Title: JAK1 Tyrosine-protein kinase JAK1 in Homo sapiens (entries 1 to 201 of 604)

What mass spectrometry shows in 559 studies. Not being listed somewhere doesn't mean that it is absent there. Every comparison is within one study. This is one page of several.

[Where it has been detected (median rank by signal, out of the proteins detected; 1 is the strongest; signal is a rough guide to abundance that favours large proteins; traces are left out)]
- soleus muscle | no. 110 of 5800 (1 study)
- Ewing sarcoma cells | no. 320 of 7300 (1 study)
- LM2 cells | no. 470 of 7400 (1 study)
- BT-549 cells | no. 650 of 7000 (3 studies, 260 to 1500)
- proximal tubular epithelial cells | no. 650 of 6400 (1 study)
- endothelial cells | no. 570 of 4300 (1 study)
- NCI-H929 cells | no. 830 of 8500 (1 study)
- bone marrow mesenchymal progenitor cells | no. 570 of 3500 (1 study)
- right atrial appendage | no. 620 of 3900 (1 study)
- synovial membrane | no. 850 of 7000 (1 study)
- OCI-Ly1 cells | no. 920 of 7900 (1 study)
- HFFF-TERT fibroblasts (Homo sapiens with human cytomegalovirus) | no. 910 of 5800 (1 study)
- HFF-1 cells (Homo sapiens with Monkeypox virus) | no. 720 of 3000 (1 study)
- dental pulp stem cells | no. 880 of 4400 (1 study)
- JJN-3 cells | no. 1200 of 8400 (1 study)
- HFFF-TERT fibroblasts (Homo sapiens with Human betaherpesvirus 5) | no. 1100 of 6200 (1 study)
- RC-K8 cells | no. 1300 of 7800 (1 study)
- mesangial cells | no. 1200 of 6800 (1 study)
- renal proximal tubular epithelial cells (Homo sapiens with BK polyomavirus) | no. 1300 of 7500 (1 study)
- renal proximal tubular epithelial cells | no. 1400 of 7500 (1 study)
- MRC-5 cells (Homo sapiens with Simian adenovirus Y25 with Severe acute respiratory syndrome coronavirus 2) | no. 1200 of 5900 (1 study)
- dermal microvascular endothelial cells | no. 1300 of 6700 (2 studies, 700 to 1900)
- MRC-5 cells | no. 1200 of 5900 (1 study)
- osteoblasts | no. 1400 of 7100 (1 study)
- kidney tubular epithelial cells | no. 1700 of 9200 (1 study)
- KM12SM cells | no. 1500 of 6700 (1 study)
- valve interstitial cells | no. 1600 of 7600 (1 study)
- cholangiocytes | no. 1700 of 7500 (1 study)
- fibroblasts (Homo sapiens with Murine respirovirus) | no. 1700 of 7300 (1 study)
- A-498 cells | no. 1400 of 5300 (2 studies, 1200 to 1700)
- lentoid bodies | no. 1800 of 8700 (1 study)
- gingival fibroblasts (Homo sapiens with Human alphaherpesvirus 1) | no. 1400 of 5200 (1 study)
- Ewing sarcoma xenograft tumors (Homo sapiens with Mus musculus) | no. 1500 of 5600 (1 study)
- brain microvascular endothelial cells | no. 1400 of 4900 (5 studies, 1100 to 2500)
- HUVEC-CS cells | no. 1500 of 5900 (1 study)
- blood outgrowth endothelial cells | no. 1800 of 8300 (1 study)
- skin tumor | no. 1600 of 6500 (1 study)
- liver sinusoidal endothelial cells | no. 1700 of 6800 (1 study)
- TIG-3 cells | no. 1700 of 6700 (1 study)
- NCI-H1568 cells | no. 1700 of 7200 (1 study)
- KM12C cells | no. 1700 of 6800 (1 study)
- fibroblasts (Homo sapiens with Human betaherpesvirus 5) | no. 1700 of 6900 (1 study)
- ECRF24 cells | no. 1200 of 3300 (1 study)
- HCCLM3 cells | no. 1600 of 5800 (1 study)
- NALM-6 cells | no. 1900 of 8100 (1 study)
- endothelial colony forming cells | no. 2000 of 8300 (1 study)
- ARPE-19 cells | no. 2000 of 8300 (1 study)
- HFFF2 cells | no. 1800 of 6700 (1 study)
- fibroblasts | no. 1900 of 7000 (4 studies, 1300 to 3100)
- kidney endothelial cells | no. 2100 of 8500 (1 study)
- CD4+ T cells | no. 2000 of 7700 (2 studies, 1700 to 2200)
- pancreatic tumor | no. 2000 of 8200 (2 studies, 2000 to 2100)
- cardiac endothelial cells | no. 2100 of 8400 (1 study)
- 1321N1 cells | no. 2400 of 11000 (1 study)
- lung endothelial cells | no. 2100 of 8500 (1 study)
- HK-2 cells (Homo sapiens with Severe acute respiratory syndrome coronavirus 2) | no. 1500 of 4300 (1 study)
- naive T cells | no. 1700 of 5400 (1 study)
- BT-20 cells | no. 2100 of 8100 (1 study)
- foreskin fibroblasts | no. 1600 of 4900 (2 studies, 1500 to 1700)
- aortic endothelial cells | no. 1800 of 6100 (2 studies, 1400 to 2300)
- cancer-associated fibroblasts | no. 1900 of 6700 (2 studies, 1400 to 2400)
- HUVEC | no. 1900 of 6500 (5 studies, 760 to 4900)
- HEK293T cells (Homo sapiens with Severe acute respiratory syndrome coronavirus 2) | no. 1700 of 5200 (1 study)
- HFE145 cells | no. 1100 of 2400 (1 study)
- SW1710 cells | no. 1200 of 2500 (1 study)
- brain endothelial cells | no. 2200 of 8500 (1 study)
- 1BR3-hTERT cells | no. 2000 of 7400 (1 study)
- liver endothelial cells | no. 2200 of 8400 (1 study)
- COR-L24 cells | no. 2200 of 8500 (1 study)
- memory T cells | no. 1800 of 5500 (1 study)
- germinal vesicle oocytes | no. 1900 of 6000 (1 study)
- 2-cell embryo | no. 1900 of 6100 (1 study)
- sputum | no. 1200 of 2600 (1 study)
- hepatic stellate cells | no. 2000 of 6400 (1 study)
- HFFF-TERT fibroblasts (Homo sapiens with Vaccinia virus) | no. 2100 of 6900 (2 studies, 1600 to 2500)
- HFFF-TERT fibroblasts | no. 2100 of 6900 (2 studies, 1500 to 2600)
- pleura | no. 1900 of 5500 (1 study)
- mesenchymal stem cells | no. 2100 of 6900 (2 studies, 1400 to 2900)
- KYSE-270 cells | no. 2300 of 8300 (1 study)
- U-937 cells | no. 2000 of 5800 (3 studies, 1600 to 3700)
- SW620 cells | no. 2100 of 6800 (1 study)
- SNU-423 cells | no. 2100 of 6600 (1 study)
- prefrontal cortex | no. 2400 of 8500 (1 study)
- SU.86.86 cells | no. 2400 of 7900 (1 study)
- A673 cells | no. 2100 of 5900 (2 studies, 1700 to 2500)
- AsPC-1 cells | no. 2200 of 6700 (1 study)
- adipose-derived stem cells | no. 1500 of 3100 (1 study)
- CD4+CCR6+ T cells | no. 1900 of 5000 (1 study)
- A549-hACE2 cells | no. 2200 of 6700 (1 study)
- iPSC-derived endothelial cells | no. 2200 of 6700 (1 study)
- LGG275 astrocytoma cells | no. 2000 of 5300 (1 study)
- dermal lymphatic endothelial cells | no. 1900 of 4600 (1 study)
- Burkitt lymphoma tumor | no. 1900 of 4900 (1 study)
- TEX cells | no. 2300 of 6800 (1 study)
- LX-2 cells | no. 2400 of 7300 (2 studies, 1700 to 3000)
- SEM cells | no. 2500 of 8100 (1 study)
- coronary artery smooth muscle cells | no. 1700 of 3700 (2 studies, 1400 to 2000)
- MCF7 and T47D cells | no. 2400 of 7400 (1 study)
- MEG-01 cells | no. 2400 of 7300 (2 studies, 1800 to 3000)
- blood neutrophils | no. 1700 of 3800 (9 studies, middle half 1500 to 2000)
- A549-hACE2 cells (Homo sapiens with Severe acute respiratory syndrome coronavirus 2) | no. 2300 of 6700 (1 study)
- low-grade serous ovarian cancer cells | no. 1700 of 3400 (1 study)
- Caki-1 cells | no. 1400 of 2200 (1 study)
- MDA-MB-231 cells | no. 2300 of 6000 (16 studies, middle half 2100 to 3000)
- Flp-In T-REx 293 cells | no. 2700 of 8300 (1 study)
- HPAC cells | no. 2300 of 6100 (1 study)
- cancer cell lines | no. 2400 of 6600 (1 study)
- synovial fibroblasts | no. 2300 of 6000 (1 study)
- dermal fibroblasts | no. 2300 of 5700 (8 studies, middle half 1400 to 2400)
- bone marrow mesenchymal stromal cells | no. 2100 of 4800 (2 studies, 1800 to 2400)
- urothelial cells | no. 2600 of 7500 (1 study)
- urothelial cells (Homo sapiens with BK polyomavirus) | no. 2700 of 7500 (1 study)
- peripheral blood mononuclear cells | no. 2400 of 6100 (4 studies, 900 to 3400)
- N/TERT-1 keratinocytes | no. 2600 of 6900 (1 study)
- SK-MEL-28 cells | no. 3200 of 11000 (1 study)
- LS180 cells | no. 3200 of 11000 (1 study)
- RCC4 cells | no. 2500 of 6300 (1 study)
- luminal progenitor cells | no. 2400 of 5800 (1 study)
- skin fibroblasts | no. 2000 of 4100 (7 studies, 1600 to 3000)
- CD3+ T cells | no. 1800 of 3100 (1 study)
- D283 Med cells | no. 3100 of 9600 (1 study)
- neutrophils | no. 2000 of 4100 (2 studies, 1800 to 2300)
- THP-1 macrophages (Homo sapiens with Vaccinia virus) | no. 2700 of 7200 (1 study)
- HMC3 cells | no. 2900 of 8100 (2 studies, 2200 to 3500)
- blastocyst | no. 2400 of 5800 (1 study)
- GAMG cells | no. 2700 of 7000 (2 studies, 2400 to 3000)
- H1299 cells | no. 2800 of 7500 (2 studies, 2400 to 3200)
- placenta barrier model | no. 2700 of 7000 (1 study)
- A549 cells (Homo sapiens with Human adenovirus C serotype 5) | no. 2400 of 5600 (1 study)
- HFF-1 cells | no. 2200 of 4700 (4 studies, 650 to 4100)
- adipose tissue mast cells | no. 1800 of 3000 (1 study)
- Ramos cells | no. 2400 of 5500 (4 studies, 2100 to 3100)
- blood platelets | no. 2000 of 3700 (2 studies, 1700 to 2200)
- NCI-H660 cells | no. 3200 of 9500 (1 study)
- skin | no. 2400 of 5200 (1 study)
- OVCAR-8 cells | no. 2700 of 6600 (1 study)
- iPSC-derived macrophages | no. 2800 of 7200 (2 studies, 2500 to 3100)
- SF188 cells | no. 1700 of 2800 (1 study)
- Hs 578T cells | no. 2500 of 5600 (2 studies, 1200 to 3800)
- A549-ACE2 cells (Homo sapiens with Severe acute respiratory syndrome-related coronavirus) | no. 2600 of 5700 (1 study)
- granulosa cells | no. 2600 of 5700 (1 study)
- Calu-3 cells (Homo sapiens with Severe acute respiratory syndrome coronavirus 2) | no. 2900 of 7400 (3 studies, 2800 to 4000)
- A549 cells (Homo sapiens with Influenza A virus) | no. 3200 of 8600 (3 studies, 3100 to 6000)
- Huh7 cells | no. 3000 of 7500 (8 studies, middle half 2000 to 3400)
- Panc-1 cells | no. 2700 of 6200 (4 studies, 1400 to 4000)
- A549 cells | no. 2900 of 6900 (21 studies, middle half 2200 to 3400)
- Tig120 fibroblasts | no. 2000 of 3500 (1 study)
- SaOS-2 cells | no. 2900 of 7000 (1 study)
- KG-1 cells | no. 2700 of 6000 (1 study)
- T-ALL cells | no. 3000 of 7500 (1 study)
- MCF-7 cells | no. 2800 of 6700 (10 studies, middle half 2200 to 3100)
- bone marrow mesenchymal stem cells | no. 2600 of 5500 (2 studies, 2500 to 2600)
- A549-ACE2 cells | no. 2700 of 6000 (2 studies)
- pericytes | no. 2800 of 6500 (1 study)
- MD55A3 cells | no. 3100 of 7700 (1 study)
- T cells | no. 2500 of 5100 (3 studies, 2200 to 2500)
- HLE-B3 cells | no. 2400 of 4600 (1 study)
- MM.1S cells | no. 2700 of 5900 (7 studies, 840 to 4000)
- UT-7 cells | no. 2700 of 5900 (1 study)
- conventional CD4+ T cells | no. 1900 of 3000 (1 study)
- coronary artery endothelial cells | no. 2400 of 4800 (2 studies, 1800 to 3100)
- Huh7 cells (Homo sapiens with SARS coronavirus) | no. 2900 of 6500 (1 study)
- T47D cells | no. 2900 of 6400 (2 studies, 2000 to 3800)
- umbilical vein endothelial cells | no. 2800 of 5900 (3 studies, 2200 to 3100)
- OPM-2 cells | no. 3200 of 8100 (1 study)
- H4 neuroglioma cells | no. 2100 of 3500 (1 study)
- RS4;11 cells | no. 2700 of 5800 (1 study)
- KBM-7 cells | no. 3100 of 7500 (1 study)
- MV4-11 cells | no. 3000 of 7000 (4 studies, 2600 to 4700)
- breast | no. 3100 of 7300 (1 study)
- primary hepatocytes | no. 2700 of 5400 (2 studies, 2500 to 2800)
- hTERT RPE-1 cells | no. 3200 of 7800 (2 studies, 2300 to 4100)
- KG-1a cells | no. 2800 of 6000 (1 study)
- Caco-2 cells | no. 3100 of 7100 (2 studies, 2400 to 3800)
- Calu-3 cells | no. 3200 of 7400 (2 studies, 2900 to 3400)
- Huh7 cells (Homo sapiens with Severe acute respiratory syndrome coronavirus 2) | no. 3200 of 7600 (1 study)
- iPSC-derived microglia | no. 3000 of 6700 (2 studies, 2800 to 3200)
- MFM223 and MDA-MB-231 cells | no. 3100 of 6900 (1 study)
- retinal pigment epithelium | no. 3100 of 7100 (1 study)
- osteosarcoma cells | no. 3100 of 7100 (1 study)
- kidney | no. 3000 of 6400 (1 study)
- podocytes | no. 2000 of 2900 (1 study)
- sperm | no. 2600 of 5000 (3 studies, 250 to 2900)
- exocrine pancreas | no. 2800 of 5800 (2 studies, 2300 to 3400)
- white matter | no. 3100 of 6900 (1 study)
- pericytes (Homo sapiens with Human immunodeficiency virus 1 with Severe acute respiratory syndrome coronavirus 2) | no. 3000 of 6500 (1 study)
- giant cell tumor of bone cells | no. 3200 of 7000 (1 study)
- ACHN cells | no. 2200 of 3400 (1 study)
- pancreatic cancer cells | no. 3200 of 7000 (2 studies, 2800 to 3500)
- HCT116 cells | no. 3200 of 7300 (10 studies, middle half 2500 to 4500)
- CD8+ CAR-T cells | no. 3000 of 6400 (1 study)
- bronchoalveolar lavage fluid | no. 2600 of 4600 (1 study)
- CD34+ hematopoietic stem/progenitor cells | no. 3200 of 7000 (1 study)
- PSN1 cells | no. 3600 of 8900 (1 study)
- LM3 cells | no. 2800 of 5300 (1 study)
- A549 cells (Homo sapiens with Influenza B virus) | no. 2800 of 5300 (1 study)
- PEO1 cells | no. 3000 of 6300 (1 study)
- HEL92.1.7 cells | no. 2900 of 5800 (1 study)
- pericytes (Homo sapiens with Severe acute respiratory syndrome coronavirus 2) | no. 3100 of 6500 (1 study)
- bone marrow plasma cells | no. 2700 of 4900 (2 studies, 2600 to 2800)
- pancreatic islets | no. 2900 of 5800 (2 studies)